== GLN3 (Nitrogen regulatory protein GLN3) in Saccharomyces cerevisiae ==

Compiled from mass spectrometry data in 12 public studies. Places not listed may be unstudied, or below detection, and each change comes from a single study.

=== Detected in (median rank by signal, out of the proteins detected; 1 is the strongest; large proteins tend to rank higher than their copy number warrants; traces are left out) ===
• colonies — no. 1700 of 2500 (1 study)
• cultured cells — no. 2600 of 3800 (3 studies, 1300 to 2700)

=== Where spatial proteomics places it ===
• cytosol (UniProt gives nucleus) — yeast cells

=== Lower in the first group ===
• chromatin fraction of alpha-factor G1-arrested Saccharomyces cerevisiae cells; Zeocin vs untreated, in wild-type cells: 2.1-fold (n=3)
• clarified lysate of Saccharomyces cerevisiae BY4742 cells from log-phase culture; desiccated and rehydrated soluble fraction vs total lysate: 2-fold (n=3)
• whole cells of Saccharomyces cerevisiae strain BY4741; oleate vs glucose as carbon source: 1.6-fold (n=4)

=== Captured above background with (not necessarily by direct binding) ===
• anti-HA pull-downs from Saccharomyces cerevisiae cell lysates; HA-PUB1 WT pull-down vs background control pull-down: 5.9-fold (n=5)

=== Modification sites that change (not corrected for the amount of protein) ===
• S223 phosphorylation (P18494): Saccharomyces cerevisiae wild-type cells grown in synthetic dextrose complete medium; nitrogen starvation vs exponential growth, wild type: 2.9-fold lower (n=6)
• S224 phosphorylation (P18494): Saccharomyces cerevisiae wild-type cells grown in synthetic dextrose complete medium; nitrogen starvation vs exponential growth, wild type: 3.3-fold lower (n=6)
• S251 phosphorylation (P18494): Saccharomyces cerevisiae cells grown in SD medium; 8 days of starvation vs exponential growth, both untreated: quantified only in day 8 untreated (n=3)
• S251 phosphorylation (P18494): Saccharomyces cerevisiae wild-type cells grown in synthetic dextrose complete medium; nitrogen starvation vs exponential growth, wild type: 2.1-fold lower (n=6)
• S251 phosphorylation (P18494): Saccharomyces cerevisiae BY4741 cells; starvation vs exponential growth: 5-fold higher (n=2)
• S257 phosphorylation (P18494): Saccharomyces cerevisiae cells grown in synthetic dextrose complete medium; rapamycin for 1 h vs untreated, in npr1 deletion cells: 2.9-fold lower (n=3)
• S257 phosphorylation (P18494): Saccharomyces cerevisiae wild-type cells grown in synthetic dextrose complete medium; nitrogen starvation vs exponential growth, wild type: 5.5-fold lower (n=6)
• S273 phosphorylation (P18494): Saccharomyces cerevisiae wild-type cells grown in synthetic dextrose complete medium; nitrogen starvation vs exponential growth, wild type: 7.5-fold lower (n=6)
• S276 phosphorylation (P18494): Saccharomyces cerevisiae BY4741 cells; starvation vs exponential growth: 6-fold higher (n=2)
• S285 phosphorylation (P18494): Saccharomyces cerevisiae cells grown in synthetic dextrose complete medium; rapamycin for 1 h vs untreated, in npr1 deletion cells: 1.7-fold lower (n=3)
• S289 phosphorylation (P18494): Saccharomyces cerevisiae cells grown in SD medium; heat shock vs exponential growth, both untreated: quantified only in exponential untreated (n=3)
• S372 phosphorylation (P18494): Saccharomyces cerevisiae wild-type cells grown in synthetic dextrose complete medium; nitrogen starvation vs exponential growth, wild type: 17-fold lower (n=6)
• S380 phosphorylation (P18494): Saccharomyces cerevisiae wild-type cells grown in synthetic dextrose complete medium; nitrogen starvation vs exponential growth, wild type: 7.9-fold lower (n=6)
• S395 phosphorylation (P18494): Saccharomyces cerevisiae cells grown in synthetic dextrose complete medium; rapamycin for 1 h vs untreated, in npr1 deletion cells: 1.9-fold lower (n=3)
• S395 phosphorylation (P18494): Saccharomyces cerevisiae BY4741 cells; starvation vs exponential growth: 2.5-fold higher (n=2)
• S400 phosphorylation (P18494): Saccharomyces cerevisiae cells grown in synthetic dextrose complete medium; rapamycin for 1 h vs untreated, in npr1 deletion cells: 4.1-fold lower (n=3)
• S400 phosphorylation (P18494): Saccharomyces cerevisiae wild-type cells grown in synthetic dextrose complete medium; nitrogen starvation vs exponential growth, wild type: 5.3-fold lower (n=6)
• S469 phosphorylation (P18494): Saccharomyces cerevisiae cells grown in SD medium; 8 days of starvation vs exponential growth, both untreated: 4.9-fold higher (n=3)
• S469 phosphorylation (P18494): Saccharomyces cerevisiae BY4741 cells; starvation vs exponential growth: 3.3-fold higher (n=2)
• S552 phosphorylation (P18494): Saccharomyces cerevisiae BY4741 cells; starvation vs exponential growth: 4.3-fold lower (n=2)
• S562 phosphorylation (P18494): Saccharomyces cerevisiae cells grown in synthetic dextrose complete medium; rapamycin for 1 h vs untreated, in npr1 deletion cells: 1.7-fold lower (n=3)
• S562 phosphorylation (P18494): Saccharomyces cerevisiae wild-type cells grown in synthetic dextrose complete medium; nitrogen starvation vs exponential growth, wild type: 7.4-fold lower (n=6)
• S562 phosphorylation (P18494): Saccharomyces cerevisiae BY4741 cells; starvation vs exponential growth: 3.4-fold lower (n=2)
• S619 phosphorylation (P18494): Saccharomyces cerevisiae cells grown in synthetic dextrose complete medium; rapamycin for 1 h vs untreated, in npr1 deletion cells: 3.1-fold lower (n=3)
• S619 phosphorylation (P18494): Saccharomyces cerevisiae wild-type cells grown in synthetic dextrose complete medium; nitrogen starvation vs exponential growth, wild type: 4.4-fold lower (n=6)
• S645 phosphorylation (P18494): Saccharomyces cerevisiae cells grown in synthetic dextrose complete medium; rapamycin for 1 h vs untreated, in npr1 deletion cells: 3.3-fold higher (n=3)
• S712 phosphorylation (P18494): Saccharomyces cerevisiae wild-type cells grown in synthetic dextrose complete medium; nitrogen starvation vs exponential growth, wild type: 8.2-fold lower (n=6)
• S717 phosphorylation (P18494): Saccharomyces cerevisiae wild-type cells grown in synthetic dextrose complete medium; nitrogen starvation vs exponential growth, wild type: 2.4-fold higher (n=6)
• S8 phosphorylation (P18494): Saccharomyces cerevisiae cells grown in synthetic dextrose complete medium; rapamycin for 1 h vs untreated, in npr1 deletion cells: 3.1-fold higher (n=3)
• T275 phosphorylation (P18494): Saccharomyces cerevisiae wild-type cells grown in synthetic dextrose complete medium; nitrogen starvation vs exponential growth, wild type: 8.4-fold lower (n=6)
• T370 phosphorylation (P18494): Saccharomyces cerevisiae wild-type cells grown in synthetic dextrose complete medium; nitrogen starvation vs exponential growth, wild type: 2.1-fold lower (n=6)
• T473 phosphorylation (P18494): Saccharomyces cerevisiae BY4741 cells; starvation vs exponential growth: 2.3-fold higher (n=2)
• T641 phosphorylation (P18494): Saccharomyces cerevisiae cells grown in synthetic dextrose complete medium; rapamycin for 1 h vs untreated, in npr1 deletion cells: 4.2-fold lower (n=3)
• T688 phosphorylation (P18494): Saccharomyces cerevisiae cells grown in synthetic dextrose complete medium; rapamycin for 1 h vs untreated, in npr1 deletion cells: 1.6-fold higher (n=3)